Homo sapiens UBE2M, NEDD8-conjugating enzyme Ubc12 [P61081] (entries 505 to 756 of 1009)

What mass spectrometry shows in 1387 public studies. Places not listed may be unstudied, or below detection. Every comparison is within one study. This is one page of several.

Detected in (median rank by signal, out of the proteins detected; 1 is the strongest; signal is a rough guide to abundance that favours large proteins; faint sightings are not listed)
- NB1 cells | no. 1800 of 8300 (2 studies, 1000 to 2600)
- SW480 and SW620 cells | no. 1200 of 3700 (1 study)
- pluripotent stem cell-derived neurons | no. 1300 of 4100 (1 study)
- bone marrow plasma cells | no. 1400 of 4900 (2 studies, 1200 to 1600)
- embryo | no. 690 of 1200 (1 study)
- N/TERT keratinocytes | no. 1400 of 4700 (1 study)
- SNU-423 cells | no. 1600 of 6600 (1 study)
- BT-549 cells | no. 1500 of 5900 (4 studies, 780 to 1600)
- ovarian carcinoma | no. 1300 of 4400 (1 study)
- NT2-D1 cells | no. 1400 of 4800 (1 study)
- Hep3B2.1-7 cells | no. 1600 of 6600 (1 study)
- HBEC3-KT cells | no. 1400 of 4600 (1 study)
- anus | no. 1000 of 2600 (1 study)
- dorsolateral prefrontal cortex | no. 1100 of 2800 (1 study)
- colon organoids | no. 1200 of 3300 (3 studies, 1000 to 1800)
- ChiPS4 cells | no. 1300 of 3900 (1 study)
- MRC-5 cells | no. 1400 of 4700 (2 studies, 970 to 1800)
- HGEK-16 gingival keratinocytes (Homo sapiens with Aggregatibacter actinomycetemcomitans) | no. 1200 of 3300 (1 study)
- 2102Ep cells | no. 1100 of 3200 (1 study)
- NCI-H1568 cells | no. 1700 of 7200 (1 study)
- mature monocyte-derived dendritic cells | no. 1200 of 3800 (1 study)
- left atrium | no. 1500 of 5300 (1 study)
- H4 cells | no. 1500 of 5100 (1 study)
- HGEK-16 gingival keratinocytes (Homo sapiens with Aggregatibacter aphrophilus) | no. 1200 of 3300 (1 study)
- iPSC-derived neural stem cells | no. 790 of 1500 (1 study)
- A549 cells (Homo sapiens with Human adenovirus C serotype 5) | no. 1500 of 5600 (1 study)
- KM12L4a cells | no. 1500 of 5600 (1 study)
- peripheral blood leukemia cells | no. 1500 of 5600 (3 studies, 1400 to 2000)
- HaCaT cells | no. 1200 of 3200 (8 studies, middle half 1100 to 1300)
- iPSC-derived astrocytes | no. 1700 of 6800 (4 studies, 500 to 4400)
- RT-112 cells | no. 1000 of 2600 (2 studies, 390 to 1700)
- heart left ventricle | no. 1500 of 5500 (3 studies, 930 to 1800)
- 786-O cells | no. 900 of 1900 (2 studies, 750 to 1000)
- A673 cells | no. 1600 of 5900 (2 studies, 1200 to 2000)
- olfactory bulb | no. 1100 of 3000 (2 studies, 1100 to 1200)
- WM-266-4 cells | no. 1000 of 2500 (1 study)
- bone marrow mesenchymal stem cells | no. 1300 of 4000 (3 studies, 950 to 1700)
- liver spheroids | no. 1600 of 5900 (1 study)
- colon cancer cells | no. 1600 of 6100 (1 study)
- epidermis | no. 980 of 2200 (2 studies, 930 to 1000)
- tumor | no. 1600 of 6200 (1 study)
- HMC3 cells | no. 1900 of 8100 (2 studies, 1500 to 2300)
- embryoid bodies | no. 1800 of 7200 (1 study)
- BT40 cells | no. 1400 of 4600 (1 study)
- monocyte-derived mature dendritic cells (Homo sapiens with Human alphaherpesvirus 1) | no. 1300 of 3900 (1 study)
- PEER cells | no. 1200 of 3400 (1 study)
- CD8+ T cell clones | no. 1100 of 2800 (1 study)
- Hs 766T cells | no. 1000 of 2400 (2 studies, 920 to 1100)
- JJN-3 cells | no. 1900 of 8400 (1 study)
- NCM460 cells | no. 770 of 1300 (1 study)
- epidermis of skin equivalent | no. 1300 of 3700 (1 study)
- P12-ICHIKAWA cells | no. 1200 of 3300 (1 study)
- rectal cancer | no. 1300 of 4000 (1 study)
- melanoma tumor | no. 1100 of 2700 (1 study)
- mature monocyte-derived dendritic cells (Homo sapiens with human herpesvirus 1) | no. 1300 of 3800 (1 study)
- left ventricle | no. 1500 of 5000 (5 studies, 920 to 2300)
- OMM2.3 cells | no. 1200 of 3300 (1 study)
- femoral artery | no. 1300 of 3600 (1 study)
- kidney tubular epithelial cells | no. 2000 of 9200 (1 study)
- osteosarcoma cells | no. 1800 of 7100 (1 study)
- CD34+ hematopoietic stem/progenitor cells | no. 1800 of 7000 (1 study)
- cerebellum | no. 1300 of 3700 (5 studies, 740 to 1500)
- monocyte-derived mature dendritic cells (Homo sapiens with Human alphaherpesvirus 2) | no. 1300 of 3900 (1 study)
- lung | no. 1500 of 4700 (7 studies, 1200 to 1700)
- MDA-MB-231-LM2 cells | no. 1600 of 5600 (1 study)
- monocyte-derived macrophages | no. 1600 of 5700 (7 studies, 840 to 2900)
- HPAF-II cells | no. 1300 of 3800 (2 studies)
- pancreatic cancer cells | no. 1700 of 6300 (3 studies, 440 to 1800)
- myoblasts | no. 1100 of 2700 (2 studies, 950 to 1300)
- LS1034 cells | no. 1900 of 7900 (1 study)
- neutrophils | no. 1200 of 2900 (5 studies, 920 to 1500)
- naive pluripotent stem cells | no. 1400 of 4300 (1 study)
- JeKo-1 cells | no. 1600 of 5500 (1 study)
- WI-38 cells | no. 1100 of 2500 (1 study)
- CFPAC-1 cells | no. 1000 of 2200 (2 studies, 980 to 1000)
- UM-UC-3 cells | no. 1400 of 4100 (2 studies, 850 to 1900)
- MO3.13 cells | no. 930 of 1800 (4 studies, 870 to 970)
- CD8+ T cells | no. 1100 of 2600 (3 studies, 680 to 1400)
- myoblasts (Homo sapiens with Zika virus) | no. 1200 of 3300 (1 study)
- cytotrophoblast progenitor cells | no. 1200 of 2900 (1 study)
- Huh7 cells (Homo sapiens with Zika virus) | no. 930 of 1800 (1 study)
- synovial membrane | no. 1800 of 7000 (1 study)
- tonsil | no. 1300 of 3600 (2 studies, 1200 to 1400)
- choroid plexus organoids | no. 1700 of 6300 (1 study)
- RCC4 cells | no. 1700 of 6300 (1 study)
- H292 cells | no. 900 of 1700 (1 study)
- NCI-H838 cells | no. 1200 of 3100 (1 study)
- naive T cells | no. 1600 of 5400 (1 study)
- HFFF2 cells | no. 1800 of 6700 (1 study)
- iPSC-derived podocytes | no. 1300 of 3400 (1 study)
- MRC-5 cells (Homo sapiens with Simian adenovirus Y25 with Severe acute respiratory syndrome coronavirus 2) | no. 1700 of 5900 (1 study)
- colorectal tumor | no. 1400 of 4000 (5 studies, 950 to 1800)
- placenta | no. 1100 of 2500 (1 study)
- premotor cortex | no. 1400 of 3700 (1 study)
- AMO-1 cells | no. 1400 of 3900 (2 studies, 1200 to 1600)
- Capan-2 cells | no. 1100 of 2400 (3 studies, 990 to 1500)
- subcutaneous adipose tissue | no. 1600 of 4800 (2 studies, 1300 to 1900)
- thrombus | no. 1100 of 2300 (1 study)
- Hs 578T cells | no. 1700 of 5600 (2 studies, 1400 to 2000)
- OVCAR-3 cells | no. 2100 of 8700 (2 studies, 770 to 3500)
- Huh7 cells (Homo sapiens with SARS coronavirus) | no. 1800 of 6500 (1 study)
- circulating osteoprogenitor cells | no. 1200 of 2900 (1 study)
- tear fluid | no. 1200 of 3000 (5 studies, 830 to 2200)
- limbal epithelial stem cells | no. 1500 of 4100 (1 study)
- coronary artery smooth muscle cells | no. 1400 of 3600 (2 studies, 1300 to 1400)
- iPS cells | no. 1400 of 3800 (4 studies, 1100 to 1700)
- HGEK-16 gingival keratinocytes | no. 1300 of 3100 (1 study)
- cardiac fibroblasts | no. 1300 of 3200 (2 studies, 1200 to 1400)
- primary hepatocytes | no. 1700 of 5400 (2 studies, 1600 to 1800)
- mesangial cells | no. 1900 of 6800 (1 study)
- liver sinusoidal endothelial cells | no. 1900 of 6800 (1 study)
- skeletal muscle fibers | no. 1100 of 2300 (4 studies, 580 to 1600)
- bronchial epithelial cells (Homo sapiens with Severe acute respiratory syndrome coronavirus 2) | no. 1700 of 5400 (1 study)
- infrarenal aorta | no. 1100 of 2300 (1 study)
- thyroid gland | no. 1500 of 4100 (2 studies, 1200 to 1800)
- skull | no. 1500 of 4200 (2 studies, 1400 to 1600)
- cerebellar cortex | no. 900 of 1500 (1 study)
- HFFF-TERT fibroblasts (Homo sapiens with Human betaherpesvirus 5) | no. 1900 of 7000 (2 studies)
- right ventricle myocardium | no. 1200 of 2600 (1 study)
- oral squamous cell carcinoma | no. 1600 of 4600 (1 study)
- entorhinal cortex | no. 1600 of 4800 (1 study)
- pancreas | no. 1600 of 4400 (4 studies, 1100 to 2600)
- right atrium | no. 1700 of 5200 (2 studies)
- anterior lens capsule | no. 1700 of 5500 (1 study)
- THP-1 cells (Homo sapiens with Mycobacterium marinum) | no. 1300 of 3100 (1 study)
- vertebra bone marrow | no. 1700 of 5400 (1 study)
- lung tumor | no. 1600 of 4700 (5 studies, 860 to 3200)
- adipocytes | no. 1400 of 3700 (2 studies, 980 to 1900)
- seminal vesicle | no. 1000 of 1800 (1 study)
- OCI cells | no. 1300 of 2900 (1 study)
- brown adipocytes | no. 1300 of 3100 (1 study)
- high-grade glioma | no. 1400 of 3500 (2 studies, 1100 to 1700)
- KM12 cells | no. 1800 of 5500 (2 studies, 1100 to 2500)
- BPH1 cells | no. 950 of 1600 (1 study)
- bone marrow reticulocytes | no. 1000 of 1700 (1 study)
- BT-20 cells | no. 1900 of 6000 (2 studies, 1300 to 2400)
- stem cell-derived cerebral organoids | no. 1800 of 5600 (1 study)
- regulatory T cells | no. 1300 of 3100 (1 study)
- colorectal adenoma | no. 1700 of 5200 (2 studies, 1300 to 2100)
- fibroblasts (Homo sapiens with Murine respirovirus) | no. 2100 of 7300 (1 study)
- left ventricle myocardium | no. 1300 of 2700 (2 studies, 920 to 1600)
- CHP-212 cells | no. 1100 of 1900 (1 study)
- RPTEC/TERT1 cells | no. 1400 of 3300 (2 studies, 1200 to 1600)
- naive B cells | no. 1400 of 3300 (2 studies, 1100 to 1700)
- TEX cells | no. 2000 of 6800 (1 study)
- urinary bladder | no. 1400 of 3100 (2 studies, 970 to 1700)
- bronchoalveolar lavage fluid | no. 1400 of 3200 (2 studies, 440 to 2300)
- breast cell lines | no. 1200 of 2300 (1 study)
- bronchial epithelial cells (Homo sapiens with Severe acute respiratory syndrome-related coronavirus) | no. 1800 of 5400 (1 study)
- A549-hACE2 cells (Homo sapiens with Severe acute respiratory syndrome coronavirus 2) | no. 2000 of 6700 (1 study)
- bladder cancer cell lines | no. 1700 of 4900 (1 study)
- MDA-MB-436 cells | no. 990 of 1600 (1 study)
- HepaRG cells | no. 1200 of 2200 (3 studies, 1100 to 1400)
- hTERT-BJ-5ta fibroblasts | no. 1200 of 2300 (1 study)
- colorectal cancer organoids | no. 1900 of 6200 (3 studies, 710 to 2500)
- colon | no. 1600 of 4400 (6 studies, 820 to 2000)
- A549-hACE2 cells | no. 2000 of 6700 (1 study)
- embryonic stem cells | no. 2100 of 7200 (5 studies, 460 to 3100)
- valve interstitial cells | no. 2200 of 7600 (1 study)
- nasal epithelium ALI culture | no. 1600 of 4300 (1 study)
- UPMD2 cells | no. 1400 of 3200 (1 study)
- memory T cells | no. 1900 of 5500 (1 study)
- NCI-H929 cells | no. 2300 of 8500 (1 study)
- T47D cells | no. 1600 of 4300 (8 studies, middle half 1300 to 1800)
- nasal epithelium ALI culture (Homo sapiens with Severe acute respiratory syndrome coronavirus 2) | no. 1600 of 4300 (1 study)
- U2OS cells | no. 1900 of 5400 (17 studies, middle half 1400 to 2000)
- CD3+ T cells | no. 1400 of 3100 (1 study)
- RC-K8 cells | no. 2200 of 7800 (1 study)
- conventional CD4+ T cells | no. 1400 of 3000 (1 study)
- thyroid | no. 1100 of 1900 (3 studies, 790 to 1300)
- exocrine pancreas parenchyma | no. 1300 of 2500 (1 study)
- myospheres | no. 1300 of 2500 (1 study)
- ACH-3P cells | no. 1300 of 2600 (1 study)
- adipose-derived stem cells | no. 1400 of 3100 (1 study)
- esophagus | no. 1700 of 4600 (4 studies, 950 to 2100)
- skeletal muscle myotubes | no. 1500 of 3400 (2 studies)
- 92-1 cells | no. 1400 of 2900 (1 study)
- ovary | no. 1500 of 3600 (2 studies, 1100 to 1900)
- Tig120 fibroblasts | no. 1500 of 3500 (1 study)
- HFF-1 cells (Homo sapiens with Human betaherpesvirus 5) | no. 1800 of 5100 (1 study)
- urothelial cells | no. 2200 of 7500 (1 study)
- olfactory mucosa | no. 1500 of 3300 (1 study)
- Purkinje cells | no. 1500 of 3400 (1 study)
- peripheral blood AML blasts | no. 1900 of 5500 (1 study)
- monocytes | no. 1400 of 2900 (4 studies, 1200 to 1500)
- craniopharyngioma | no. 1900 of 5300 (1 study)
- MKN45 cells | no. 1300 of 2400 (1 study)
- glioblastoma tumor | no. 1500 of 3100 (1 study)
- hepatocyte-like cells | no. 1500 of 3300 (1 study)
- hepatic stellate cells | no. 2100 of 6400 (1 study)
- Huh7 cells (Homo sapiens with Poliovirus) | no. 1100 of 1800 (1 study)
- drain fluid | no. 1000 of 1500 (1 study)
- KBM-7 cells | no. 2300 of 7500 (1 study)
- stratum corneum | no. 1600 of 3500 (1 study)
- AsPC-1 cells | no. 1900 of 5300 (2 studies, 1800 to 2100)
- infected red blood cells (Plasmodium falciparum with Homo sapiens) | no. 1200 of 1900 (1 study)
- UPMM3 cells | no. 1500 of 3200 (1 study)
- myocardium | no. 1400 of 2800 (1 study)
- urothelial cells (Homo sapiens with BK polyomavirus) | no. 2300 of 7500 (1 study)
- ReN-derived astrocytes | no. 1300 of 2300 (1 study)
- tumor-associated macrophages | no. 1900 of 4700 (2 studies, 1800 to 1900)
- RD cells (Homo sapiens with Enterovirus A71) | no. 1400 of 2600 (1 study)
- iris | no. 1400 of 2800 (1 study)
- pancreatic tumor stroma | no. 1200 of 1900 (1 study)
- internal thoracic artery endothelial cells | no. 1500 of 3000 (1 study)
- amnion | no. 1300 of 2100 (1 study)
- skin | no. 1700 of 3700 (7 studies, 770 to 2400)
- CuFi-5 cells | no. 1700 of 3700 (1 study)
- UPMM2 cells | no. 1500 of 3000 (1 study)
- monocytes (Homo sapiens with Zika virus) | no. 1500 of 2800 (1 study)
- Huh7 cells (Homo sapiens with Dengue virus) | no. 1200 of 1800 (1 study)
- peripheral blood leukocytes | no. 1800 of 4100 (1 study)
- induced hepatocytes | no. 2200 of 5900 (1 study)
- SK-N-BE(2) cells (Homo sapiens with Human alphaherpesvirus 3) | no. 2100 of 5600 (1 study)
- umbilical cord blood | no. 1300 of 2200 (1 study)
- appendix | no. 1300 of 2000 (1 study)
- enteroids | no. 2300 of 6300 (1 study)
- foreskin fibroblasts | no. 1600 of 3000 (3 studies, 1100 to 2000)
- triple-negative breast cancer cells | no. 1400 of 2300 (1 study)
- pancreatic stroma | no. 2100 of 5300 (1 study)
- sputum | no. 1500 of 2600 (1 study)
- thymus | no. 1600 of 3100 (1 study)
- pancreatic tumor epithelium | no. 1600 of 3200 (1 study)
- metastatic pancreatic ductal adenocarcinoma tumor | no. 2400 of 7000 (1 study)
- B cells | no. 1600 of 2900 (3 studies, 1300 to 1600)
- LM2 cells | no. 2500 of 7400 (1 study)
- urothelial tumoroids | no. 1800 of 3800 (1 study)
- glioblastoma stem cells | no. 1700 of 3400 (1 study)
- OE33 cells | no. 2000 of 4600 (2 studies, 1900 to 2000)
- iPSC-derived cardioids | no. 2000 of 4600 (1 study)
- HCA2 fibroblasts | no. 1300 of 2000 (1 study)
- right atrial appendage | no. 1900 of 3900 (1 study)
- HFE145 cells | no. 1400 of 2400 (1 study)
- SGBS preadipocytes | no. 1500 of 2600 (1 study)
- bone marrow stromal stem cells | no. 1800 of 3700 (1 study)
- endothelial cells | no. 2000 of 4300 (1 study)
- bronchial epithelial cells | no. 1800 of 3700 (3 studies, 910 to 2000)
- uterine fluid | no. 1500 of 2400 (1 study)
- MKN cells | no. 1400 of 2200 (1 study)
- placental villi (Homo sapiens with Zika virus) | no. 1700 of 3200 (1 study)
- renal proximal tubular epithelial cells (Homo sapiens with BK polyomavirus) | no. 2600 of 7500 (1 study)
- liver | no. 2100 of 4800 (18 studies, middle half 1700 to 2300)
- lymphoblastoid cells | no. 1800 of 3600 (2 studies, 1100 to 2600)
- honeycomb cyst airway | no. 1800 of 3500 (1 study)
- renal proximal tubular epithelial cells | no. 2600 of 7500 (1 study)
- esophageal epithelium | no. 1500 of 2500 (1 study)
- kidney cortex | no. 1700 of 3100 (3 studies, 260 to 2100)
- SF188 cells | no. 1600 of 2800 (1 study)
- SCC-25 cells | no. 1800 of 3300 (1 study)
- lymph node | no. 1400 of 2000 (1 study)
- meibomian gland carcinoma cells | no. 1900 of 3800 (1 study)
- placental villi | no. 1800 of 3200 (1 study)